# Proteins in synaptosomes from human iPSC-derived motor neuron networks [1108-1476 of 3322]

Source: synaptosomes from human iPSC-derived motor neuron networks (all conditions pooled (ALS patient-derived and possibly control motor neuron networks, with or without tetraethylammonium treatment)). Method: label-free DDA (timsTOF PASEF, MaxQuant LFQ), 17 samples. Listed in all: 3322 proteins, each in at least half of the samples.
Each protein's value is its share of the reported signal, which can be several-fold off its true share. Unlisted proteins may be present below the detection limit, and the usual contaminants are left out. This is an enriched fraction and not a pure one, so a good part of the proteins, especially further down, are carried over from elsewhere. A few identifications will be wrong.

gene	description	abundance (%)	detected_in
LCN2	Neutrophil gelatinase-associated lipocalin	0.017	12/17
DDX21	Nucleolar RNA helicase 2	0.017	17/17
PSMC5	26S proteasome regulatory subunit 8	0.017	17/17
ADD3	Gamma-adducin	0.017	17/17
FLNC	Filamin-C	0.017	17/17
DLGAP4	Disks large-associated protein 4	0.017	17/17
HARS1	Histidine--tRNA ligase, cytoplasmic	0.017	17/17
SLC25A6	ADP/ATP translocase 3	0.017	17/17
LIMCH1	LIM and calponin homology domains-containing protein 1	0.017	17/17
SRSF7	Serine/arginine-rich splicing factor 7	0.017	17/17
VASP	Vasodilator-stimulated phosphoprotein	0.017	17/17
RBM8A	RNA-binding protein 8A	0.017	17/17
EIF4A3	Eukaryotic initiation factor 4A-III	0.017	17/17
CCS	Copper chaperone for superoxide dismutase	0.017	17/17
NACA	Nascent polypeptide-associated complex subunit alpha, muscle-specific form	0.017	17/17
COPZ1	Coatomer subunit zeta-1	0.017	17/17
MPST	3-mercaptopyruvate sulfurtransferase	0.017	17/17
UFC1	Ubiquitin-fold modifier-conjugating enzyme 1	0.017	17/17
MTX2	Metaxin-2	0.017	17/17
TJP1	Tight junction protein 1	0.017	17/17
HNRNPK	Heterogeneous nuclear ribonucleoprotein K	0.017	12/17
CMPK1	UMP-CMP kinase	0.017	17/17
COX6A1	Cytochrome c oxidase subunit 6A1, mitochondrial	0.017	17/17
PLPPR4	Phospholipid phosphatase-related protein type 4	0.017	16/17
SYAP1	Synapse-associated protein 1	0.017	17/17
SERPINE2	Glia-derived nexin	0.017	17/17
NDUFC2/NDUFC2-KCTD14	NADH dehydrogenase [ubiquinone] 1 subunit C2	0.017	17/17
HINT3	Adenosine 5'-monophosphoramidase HINT3	0.017	17/17
FAM241B	Protein FAM241B	0.017	17/17
PTPN1	Tyrosine-protein phosphatase non-receptor type 1	0.017	17/17
GLS	Glutaminase kidney isoform, mitochondrial	0.017	17/17
TUSC2	Tumor suppressor candidate 2	0.017	17/17
CDC42EP4	Cdc42 effector protein 4	0.017	17/17
DNAJB1	DnaJ homolog subfamily B member 1	0.017	17/17
ACAA2	3-ketoacyl-CoA thiolase, mitochondrial	0.017	17/17
NDUFS1	NADH-ubiquinone oxidoreductase 75 kDa subunit, mitochondrial	0.017	17/17
ATP6V1C1	V-type proton ATPase subunit C 1	0.017	17/17
GRK2/GRK3	Beta-adrenergic receptor kinase 1	0.017	17/17
PLS3	Plastin-3	0.017	17/17
LAMTOR1	Ragulator complex protein LAMTOR1	0.017	17/17
LARP6	La-related protein 6	0.017	17/17
TRIO	Triple functional domain protein	0.017	17/17
SHTN1	Shootin-1	0.017	17/17
BAG6	Large proline-rich protein BAG6	0.017	17/17
NAPA	Alpha-soluble NSF attachment protein	0.016	17/17
ATP6V1F	V-type proton ATPase subunit F	0.016	17/17
STRN4	Striatin-4	0.016	17/17
GNG12	Guanine nucleotide-binding protein G(I)/G(S)/G(O) subunit gamma-12	0.016	17/17
SNAP29	Synaptosomal-associated protein 29	0.016	17/17
RAB5A	Ras-related protein Rab-5A	0.016	16/17
COPS4	COP9 signalosome complex subunit 4	0.016	17/17
KPNA1	Importin subunit alpha-5	0.016	16/17
ANXA4	Annexin A4	0.016	17/17
PYM1	Partner of Y14 and mago	0.016	17/17
CLVS2	Clavesin-2	0.016	17/17
RAB5C	Ras-related protein Rab-5C	0.016	17/17
SNRPD2	Small nuclear ribonucleoprotein Sm D2	0.016	17/17
PSMD3	26S proteasome non-ATPase regulatory subunit 3	0.016	17/17
PDXP	Chronophin	0.016	17/17
AP2A1	AP-2 complex subunit alpha-1	0.016	17/17
TXNDC17	Thioredoxin domain-containing protein 17	0.016	17/17
TMA7	Translation machinery-associated protein 7	0.016	17/17
PSMB1	Proteasome subunit beta type-1	0.016	17/17
SPON1	Spondin-1	0.016	17/17
ASAP1	Arf-GAP with SH3 domain, ANK repeat and PH domain-containing protein 1	0.016	17/17
NDUFA7	NADH dehydrogenase [ubiquinone] 1 alpha subcomplex subunit 7	0.016	17/17
DCTN6	Dynactin subunit 6	0.016	17/17
EIF2B5	Translation initiation factor eIF2B subunit epsilon	0.016	17/17
PMPCB	Mitochondrial-processing peptidase subunit beta	0.016	16/17
CIAO2B	Cytosolic iron-sulfur assembly component 2B	0.016	17/17
RAP2C	Ras-related protein Rap-2c	0.016	15/17
CLINT1	Clathrin interactor 1	0.016	17/17
BAX	Apoptosis regulator BAX	0.016	17/17
DCC	Netrin receptor DCC	0.016	17/17
CBS	Cystathionine beta-synthase	0.016	17/17
GNB4	Guanine nucleotide-binding protein subunit beta-4	0.016	17/17
GSS	Glutathione synthetase	0.016	17/17
PPP1R2/PPP1R2B	Protein phosphatase inhibitor 2	0.016	17/17
PPIL1	Peptidyl-prolyl cis-trans isomerase-like 1	0.016	17/17
BZW1	eIF5-mimic protein 2	0.016	17/17
LSM3	U6 snRNA-associated Sm-like protein LSm3	0.016	17/17
PCDH10	Protocadherin-10	0.016	16/17
TTLL12	Tubulin--tyrosine ligase-like protein 12	0.016	17/17
RACK1	Small ribosomal subunit protein RACK1	0.016	17/17
AFDN	Afadin	0.016	17/17
SUB1	Activated RNA polymerase II transcriptional coactivator p15	0.016	17/17
NARS1	Asparagine--tRNA ligase, cytoplasmic	0.016	17/17
NNT	NAD(P) transhydrogenase, mitochondrial	0.016	17/17
GLRX	Glutaredoxin-1	0.016	17/17
TAF15	TATA-binding protein-associated factor 2N	0.016	17/17
ERP44	Endoplasmic reticulum resident protein 44	0.016	17/17
CTTNBP2NL	CTTNBP2 N-terminal-like protein	0.016	17/17
LYPLA2	Acyl-protein thioesterase 2	0.015	17/17
RPL36A	Large ribosomal subunit protein eL42	0.015	17/17
CSDE1	Cold shock domain-containing protein E1	0.015	17/17
ARHGAP1	Rho GTPase-activating protein 1	0.015	17/17
CDC42BPB	Serine/threonine-protein kinase MRCK beta	0.015	17/17
ANXA7	Annexin A7	0.015	17/17
IGBP1	Immunoglobulin-binding protein 1	0.015	17/17
RAP1GDS1	Rap1 GTPase-GDP dissociation stimulator 1	0.015	17/17
SEC24B	Protein transport protein Sec24B	0.015	17/17
PACS1	Phosphofurin acidic cluster sorting protein 1	0.015	17/17
MDK	Midkine	0.015	17/17
PSMC1	26S proteasome regulatory subunit 4	0.015	17/17
TP53RK	EKC/KEOPS complex subunit TP53RK	0.015	15/17
PPP1R9B	Neurabin-2	0.015	17/17
PNPO	Pyridoxine-5'-phosphate oxidase	0.015	16/17
GNL1	Guanine nucleotide-binding protein-like 1	0.015	17/17
MPRIP	Myosin phosphatase Rho-interacting protein	0.015	17/17
CBARP	Voltage-dependent calcium channel beta subunit-associated regulatory protein	0.015	17/17
OSBP	Oxysterol-binding protein 1	0.015	17/17
ALDH9A1	4-trimethylaminobutyraldehyde dehydrogenase	0.015	17/17
WDR37	WD repeat-containing protein 37	0.015	17/17
GTF2F1	General transcription factor IIF subunit 1	0.015	17/17
BANF1	Barrier-to-autointegration factor	0.015	17/17
LIMA1	LIM domain and actin-binding protein 1	0.015	17/17
CHCHD3	MICOS complex subunit MIC19	0.015	17/17
FTH1	Ferritin heavy chain	0.015	17/17
UBE4B	Ubiquitin conjugation factor E4 B	0.015	15/17
BCAP31	B-cell receptor-associated protein 31	0.015	17/17
GAPVD1	GTPase-activating protein and VPS9 domain-containing protein 1	0.015	17/17
EIF1AX/EIF1AY	Eukaryotic translation initiation factor 1A, X-chromosomal	0.015	17/17
OCRL	Inositol polyphosphate 5-phosphatase OCRL	0.015	17/17
MYBBP1A	Myb-binding protein 1A	0.015	17/17
SEMA3C	Semaphorin-3C	0.015	17/17
CALU	Calumenin	0.015	17/17
AP2B1	AP-2 complex subunit beta	0.015	17/17
RNF7	RING-box protein 2	0.015	15/17
PPP1R12A	Protein phosphatase 1 regulatory subunit 12A	0.015	17/17
NDRG1	Protein NDRG1	0.015	17/17
UBA6	Ubiquitin-like modifier-activating enzyme 6	0.015	17/17
NME2/NME2P1	Nucleoside diphosphate kinase B	0.015	17/17
DNM1	Dynamin-1	0.015	17/17
ATP5IF1	ATPase inhibitor, mitochondrial	0.015	17/17
CNTNAP1	Contactin-associated protein 1	0.015	17/17
SEZ6L2	Seizure 6-like protein 2	0.015	17/17
MLEC	Malectin	0.015	17/17
RALA	Ras-related protein Ral-A	0.015	17/17
SLK	STE20-like serine/threonine-protein kinase	0.015	17/17
TMEM43	Transmembrane protein 43	0.015	17/17
SYNCRIP	Heterogeneous nuclear ribonucleoprotein Q	0.015	17/17
SRGAP3	SLIT-ROBO Rho GTPase-activating protein 3	0.015	17/17
LSS	Lanosterol synthase	0.015	17/17
SRSF9	Serine/arginine-rich splicing factor 9	0.015	17/17
PPFIA2	Liprin-alpha-2	0.015	17/17
RGS7	Regulator of G-protein signaling 7	0.015	17/17
LRPPRC	Leucine-rich PPR motif-containing protein, mitochondrial	0.015	17/17
HSD17B4	Peroxisomal multifunctional enzyme type 2	0.015	17/17
BCAR1	Breast cancer anti-estrogen resistance protein 1	0.015	17/17
PIP4K2B	Phosphatidylinositol 5-phosphate 4-kinase type-2 beta	0.015	17/17
ANXA6	Annexin A6	0.015	16/17
IFIH1	Interferon-induced helicase C domain-containing protein 1	0.015	10/17
ADSL	Adenylosuccinate lyase	0.015	17/17
CHMP2A	Charged multivesicular body protein 2a	0.015	17/17
TBC1D10B	TBC1 domain family member 10B	0.015	17/17
NDUFS6	NADH dehydrogenase [ubiquinone] iron-sulfur protein 6, mitochondrial	0.015	17/17
CLASP1	CLIP-associating protein 1	0.015	17/17
SLC25A12	Electrogenic aspartate/glutamate antiporter SLC25A12, mitochondrial	0.015	17/17
SF1	Splicing factor 1	0.015	17/17
PMM1	Phosphomannomutase 1	0.015	17/17
HMGN2	Non-histone chromosomal protein HMG-17	0.015	14/17
CNP	2',3'-cyclic-nucleotide 3'-phosphodiesterase	0.015	17/17
CCDC50	Coiled-coil domain-containing protein 50	0.015	17/17
ASNS	Asparagine synthetase [glutamine-hydrolyzing]	0.015	17/17
MVD	Diphosphomevalonate decarboxylase	0.015	16/17
GLUL	Glutamine synthetase	0.014	17/17
PPM1H	Protein phosphatase 1H	0.014	17/17
LETM1	Mitochondrial proton/calcium exchanger protein	0.014	17/17
LSM2	U6 snRNA-associated Sm-like protein LSm2	0.014	17/17
DCTN3	Dynactin subunit 3	0.014	17/17
ATAD3A/ATAD3B	ATPase family AAA domain-containing protein 3A	0.014	17/17
PACSIN2	Protein kinase C and casein kinase substrate in neurons protein 2	0.014	17/17
FAM107B	Protein FAM107B	0.014	17/17
PTPRS	Receptor-type tyrosine-protein phosphatase S	0.014	17/17
PPM1A	Protein phosphatase 1A	0.014	17/17
ITPA	Inosine triphosphate pyrophosphatase	0.014	17/17
TMEM256	Transmembrane protein 256	0.014	14/17
TMPO	Lamina-associated polypeptide 2, isoforms beta/gamma	0.014	17/17
RDX	Radixin	0.014	17/17
FAM136A	Protein FAM136A	0.014	16/17
GNAZ	Guanine nucleotide-binding protein G(z) subunit alpha	0.014	17/17
ABCE1	ATP-binding cassette sub-family E member 1	0.014	17/17
AKR1B1	Aldo-keto reductase family 1 member B1	0.014	17/17
OLA1	Obg-like ATPase 1	0.014	17/17
PPT1	Palmitoyl-protein thioesterase 1	0.014	17/17
PGM3	Phosphoacetylglucosamine mutase	0.014	17/17
EIF6	Eukaryotic translation initiation factor 6	0.014	17/17
PLCG1	1-phosphatidylinositol 4,5-bisphosphate phosphodiesterase gamma-1	0.014	17/17
C1QTNF4	Complement C1q tumor necrosis factor-related protein 4	0.014	15/17
NTPCR	Cancer-related nucleoside-triphosphatase	0.014	17/17
CAPNS1	Calpain small subunit 1	0.014	17/17
NRAS	GTPase NRas	0.014	17/17
HADHA	Trifunctional enzyme subunit alpha, mitochondrial	0.014	17/17
HEBP1	Heme-binding protein 1	0.014	17/17
EXOC6B	Exocyst complex component 6B	0.014	17/17
RPL37A	Large ribosomal subunit protein eL43	0.014	15/17
PNPT1	Polyribonucleotide nucleotidyltransferase 1, mitochondrial	0.014	15/17
REM2	GTP-binding protein REM 2	0.014	17/17
SEC31A	Protein transport protein Sec31A	0.014	17/17
ETFA	Electron transfer flavoprotein subunit alpha, mitochondrial	0.014	17/17
FN3KRP	Ketosamine-3-kinase	0.014	17/17
BAIAP2	BAR/IMD domain-containing adapter protein 2	0.014	17/17
NRP2	Neuropilin-2	0.014	17/17
ALDH18A1	Delta-1-pyrroline-5-carboxylate synthase	0.014	17/17
SYNJ1	Synaptojanin-1	0.014	17/17
GRPEL1	GrpE protein homolog 1, mitochondrial	0.014	17/17
SNRPG/SNRPGP15	Small nuclear ribonucleoprotein G	0.014	17/17
CBL	E3 ubiquitin-protein ligase CBL	0.014	17/17
SERPINA5	Plasma serine protease inhibitor	0.014	16/17
APBA1	Amyloid-beta A4 precursor protein-binding family A member 1	0.014	17/17
DNAJA2	DnaJ homolog subfamily A member 2	0.014	17/17
RPS15A	Small ribosomal subunit protein uS8	0.014	17/17
PTGDS	Prostaglandin-H2 D-isomerase	0.014	16/17
PPAT	Amidophosphoribosyltransferase	0.014	10/17
IDI1	Isopentenyl-diphosphate Delta-isomerase 1	0.014	17/17
AP1B1	AP-1 complex subunit beta-1	0.014	17/17
PRPF19	Pre-mRNA-processing factor 19	0.014	17/17
PCSK1N	ProSAAS	0.014	17/17
KIF5B	Kinesin-1 heavy chain	0.014	17/17
PUF60	Poly(U)-binding-splicing factor PUF60	0.014	17/17
CEP41	Centrosomal protein of 41 kDa	0.014	17/17
NUMBL	Numb-like protein	0.014	17/17
NRCAM	Neuronal cell adhesion molecule	0.014	17/17
CPSF6	Cleavage and polyadenylation specificity factor subunit 6	0.014	17/17
BABAM1	BRISC and BRCA1-A complex member 1	0.014	17/17
CHMP1A	Charged multivesicular body protein 1a	0.014	17/17
CPS1	Carbamoyl-phosphate synthase [ammonia], mitochondrial	0.014	16/17
LMNA	Prelamin-A/C	0.014	15/17
ATP9A	Probable phospholipid-transporting ATPase IIA	0.014	17/17
KGD4	Alpha-ketoglutarate dehydrogenase component 4	0.014	17/17
CNRIP1	CB1 cannabinoid receptor-interacting protein 1	0.014	17/17
LIMD2	LIM domain-containing protein 2	0.013	17/17
SRGAP1	SLIT-ROBO Rho GTPase-activating protein 1	0.013	17/17
PPCS	Phosphopantothenate--cysteine ligase	0.013	16/17
CASP3	Caspase-3	0.013	17/17
XKR7	XK-related protein 7	0.013	17/17
ABLIM2	Actin-binding LIM protein 2	0.013	17/17
NDUFB1	NADH dehydrogenase [ubiquinone] 1 beta subcomplex subunit 1	0.013	17/17
LIN7C	Protein lin-7 homolog C	0.013	17/17
AP1M1	AP-1 complex subunit mu-1	0.013	17/17
PHACTR4	Phosphatase and actin regulator 4	0.013	17/17
SF3A2	Splicing factor 3A subunit 2	0.013	17/17
TMED10	Transmembrane emp24 domain-containing protein 10	0.013	17/17
PPM1G	Protein phosphatase 1G	0.013	17/17
GCN1	Stalled ribosome sensor GCN1	0.013	17/17
RCN1	Reticulocalbin-1	0.013	17/17
LUC7L2/FMC1	Putative RNA-binding protein Luc7-like 2	0.013	17/17
SRP68	Signal recognition particle subunit SRP68	0.013	17/17
WDR5	WD repeat-containing protein 5	0.013	15/17
SMC3	Structural maintenance of chromosomes protein 3	0.013	17/17
EIF3B	Eukaryotic translation initiation factor 3 subunit B	0.013	17/17
RAB2A	Ras-related protein Rab-2A	0.013	17/17
CCAR2	Cell cycle and apoptosis regulator protein 2	0.013	17/17
PDCD6IP	Programmed cell death 6-interacting protein	0.013	17/17
PPP2R2A	Serine/threonine-protein phosphatase 2A 55 kDa regulatory subunit B alpha isoform	0.013	17/17
SLC7A6	Y+L amino acid transporter 2	0.013	15/17
PTPA	Serine/threonine-protein phosphatase 2A activator	0.013	17/17
SGIP1	SH3-containing GRB2-like protein 3-interacting protein 1	0.013	17/17
INPP5F	Phosphatidylinositide phosphatase SAC2	0.013	17/17
PLPBP	Pyridoxal phosphate homeostasis protein	0.013	17/17
ACLY	ATP-citrate synthase	0.013	16/17
MFF	Mitochondrial fission factor	0.013	17/17
SYN2	Synapsin-2	0.013	16/17
AMOTL2	Angiomotin-like protein 2	0.013	17/17
OSBPL8	Oxysterol-binding protein-related protein 8	0.013	17/17
PHYHIPL/PHYHIP	Phytanoyl-CoA hydroxylase-interacting protein-like	0.013	17/17
SRSF6	Serine/arginine-rich splicing factor 6	0.013	17/17
EML5	Echinoderm microtubule-associated protein-like 5	0.013	16/17
YKT6	Synaptobrevin homolog YKT6	0.013	17/17
PAK1	Serine/threonine-protein kinase PAK 1	0.013	17/17
ANKS1A	Ankyrin repeat and SAM domain-containing protein 1A	0.013	17/17
EBP	3-beta-hydroxysteroid-Delta(8),Delta(7)-isomerase	0.013	17/17
FAM162A	Protein FAM162A	0.013	16/17
TFRC	Transferrin receptor protein 1	0.013	17/17
SSH2	Protein phosphatase Slingshot homolog 2	0.013	16/17
EXOC8	Exocyst complex component 8	0.013	17/17
BPHL	Serine hydrolase BPHL	0.013	17/17
CTBP1	C-terminal-binding protein 1	0.013	17/17
CSTF3	Cleavage stimulation factor subunit 3	0.013	10/17
AKR7A2	Aflatoxin B1 aldehyde reductase member 2	0.013	17/17
DCHS1	Protocadherin-16	0.013	17/17
METTL26	Methyltransferase-like 26	0.013	17/17
EPB41	Protein 4.1	0.013	17/17
SLC16A1	Monocarboxylate transporter 1	0.013	14/17
PRKCA	Protein kinase C alpha type	0.013	17/17
SRGAP2/SRGAP2B	SLIT-ROBO Rho GTPase-activating protein 2	0.013	17/17
HOXA5	Homeobox protein Hox-A5	0.013	17/17
PPP1R17	Protein phosphatase 1 regulatory subunit 17	0.013	17/17
NPTN	Neuroplastin	0.013	17/17
PMVK	Phosphomevalonate kinase	0.013	17/17
LGALS3BP	Galectin-3-binding protein	0.013	17/17
GDAP2	Ganglioside-induced differentiation-associated protein 2	0.013	16/17
CSNK2B	Casein kinase II subunit beta	0.013	17/17
TRIM67	Tripartite motif-containing protein 67	0.013	17/17
CMAS	N-acylneuraminate cytidylyltransferase	0.013	17/17
PPIB	Peptidyl-prolyl cis-trans isomerase B	0.013	17/17
NDUFA13	NADH dehydrogenase [ubiquinone] 1 alpha subcomplex subunit 13	0.013	17/17
GAMT	Guanidinoacetate N-methyltransferase	0.013	17/17
AIFM1	Apoptosis-inducing factor 1, mitochondrial	0.013	17/17
TBCD	Tubulin-specific chaperone D	0.013	17/17
IGSF8	Immunoglobulin superfamily member 8	0.013	17/17
RCC2	Protein RCC2	0.013	17/17
NDUFB8	NADH dehydrogenase [ubiquinone] 1 beta subcomplex subunit 8, mitochondrial	0.013	17/17
ALDH1A1	Aldehyde dehydrogenase 1A1	0.013	17/17
PCDHA4	Protocadherin alpha-4	0.013	17/17
KCTD12	BTB/POZ domain-containing protein KCTD12	0.013	17/17
TUBG2/TUBG1	Tubulin gamma-2 chain	0.013	17/17
HDAC6	Protein deacetylase HDAC6	0.013	17/17
SLC25A24	Mitochondrial adenyl nucleotide antiporter SLC25A24	0.013	17/17
DMXL2	DmX-like protein 2	0.013	17/17
DDI2	Protein DDI1 homolog 2	0.013	17/17
PHF6	PHD finger protein 6	0.012	17/17
G6PD	Glucose-6-phosphate 1-dehydrogenase	0.012	17/17
MVB12B	Multivesicular body subunit 12B	0.012	17/17
TUBA1C	Tubulin alpha-1C chain	0.012	16/17
CDK5	Cyclin-dependent kinase 5	0.012	17/17
CCDC22	Coiled-coil domain-containing protein 22	0.012	17/17
SKP1	S-phase kinase-associated protein 1	0.012	17/17
NAXE	NAD(P)H-hydrate epimerase	0.012	16/17
RAB5B	Ras-related protein Rab-5B	0.012	17/17
ZMYND8	MYND-type zinc finger-containing chromatin reader ZMYND8	0.012	11/17
KIF2A	Kinesin-like protein KIF2A	0.012	17/17
NOP56	Nucleolar protein 56	0.012	16/17
NT5C2	Cytosolic purine 5'-nucleotidase	0.012	16/17
BRSK1	Serine/threonine-protein kinase BRSK1	0.012	17/17
MTCH1	Mitochondrial carrier homolog 1	0.012	17/17
NT5DC1	5'-nucleotidase domain-containing protein 1	0.012	15/17
ASRGL1	Isoaspartyl peptidase/L-asparaginase	0.012	17/17
COPS5	COP9 signalosome complex subunit 5	0.012	17/17
PTBP1	Polypyrimidine tract-binding protein 1	0.012	17/17
PSMD8	26S proteasome non-ATPase regulatory subunit 8	0.012	16/17
ITGA3	Integrin alpha-3	0.012	17/17
RCN2	Reticulocalbin-2	0.012	17/17
HSP90AB2P	Putative heat shock protein HSP 90-beta 2	0.012	17/17
FZD3	Frizzled-3	0.012	16/17
CCDC88A	Girdin	0.012	17/17
EIF5	Eukaryotic translation initiation factor 5	0.012	17/17
ATP1B3	Sodium/potassium-transporting ATPase subunit beta-3	0.012	17/17
HGS	Hepatocyte growth factor-regulated tyrosine kinase substrate	0.012	17/17
OPTN	Optineurin	0.012	17/17
PAK4	Serine/threonine-protein kinase PAK 4	0.012	9/17
NANS	N-acetylneuraminate-9-phosphate synthase	0.012	17/17
DAG1	Dystroglycan 1	0.012	17/17
PRCP	Lysosomal Pro-X carboxypeptidase	0.012	17/17
PCF11	Pre-mRNA cleavage complex 2 protein Pcf11	0.012	13/17
U2AF2	Splicing factor U2AF 65 kDa subunit	0.012	17/17
PPP5C	Serine/threonine-protein phosphatase 5	0.012	17/17
C1orf21	Uncharacterized protein C1orf21	0.012	17/17
SNX2	Sorting nexin-2	0.012	17/17
DKC1	H/ACA ribonucleoprotein complex subunit DKC1	0.012	16/17
ACAA1	3-ketoacyl-CoA thiolase, peroxisomal	0.012	17/17
ANXA3	Annexin A3	0.012	17/17
CAMSAP1	Calmodulin-regulated spectrin-associated protein 1	0.012	17/17
TMX3	Protein disulfide-isomerase TMX3	0.012	15/17
COL6A1	Collagen alpha-1(VI) chain	0.012	15/17
AP3S1	AP-3 complex subunit sigma-1	0.012	17/17
SVIL	Supervillin	0.012	17/17
WDR13	WD repeat-containing protein 13	0.012	17/17
TWF2	Twinfilin-2	0.012	17/17
GAK	Cyclin-G-associated kinase	0.012	17/17
MAP7D1	MAP7 domain-containing protein 1	0.012	17/17
GLRX3	Glutaredoxin-3	0.012	17/17
UBXN1	UBX domain-containing protein 1	0.012	17/17
UQCRB	Cytochrome b-c1 complex subunit 7	0.012	17/17
RPL27	Large ribosomal subunit protein eL27	0.012	17/17
NUP43	Nucleoporin Nup43	0.012	17/17
MARK2	Serine/threonine-protein kinase MARK2	0.012	17/17
LBH	Protein LBH	0.012	17/17
PSAT1	Phosphoserine aminotransferase	0.012	17/17